## ndx-4, Bis(5'-nucleosyl)-tetraphosphatase [asymmetrical] in Caenorhabditis elegans [Q9U2M7]

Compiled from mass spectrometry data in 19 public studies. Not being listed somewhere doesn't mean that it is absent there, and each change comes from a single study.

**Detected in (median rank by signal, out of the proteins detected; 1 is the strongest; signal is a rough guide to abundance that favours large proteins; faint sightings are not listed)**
- dauer larva	rank 1100 of 3100 (1 study)
- larva	rank 1300 of 3300 (1 study)
- whole body	rank 1800 of 5200 (6 studies, 1200 to 2100)
- young adult	rank 1800 of 4900 (1 study)
- whole organism	rank 1800 of 4100 (6 studies, 1200 to 2500)
- adult worm	rank 1300 of 1900 (1 study)
- L4 larva	rank 2600 of 6000 (1 study)
- whole animal	rank 2600 of 5000 (3 studies, 2500 to 3500)

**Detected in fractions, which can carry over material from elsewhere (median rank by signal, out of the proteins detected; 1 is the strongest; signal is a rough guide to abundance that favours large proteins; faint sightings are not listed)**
- whole-animal lysate, soluble fraction	rank 1100 of 4000 (1 study)

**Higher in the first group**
- single whole adult Caenorhabditis elegans worms; adult day 10 vs adult day 1: 2.2-fold (n=10)
- single whole adult Caenorhabditis elegans worms; adult day 5 vs adult day 1: 1.8-fold (n=11)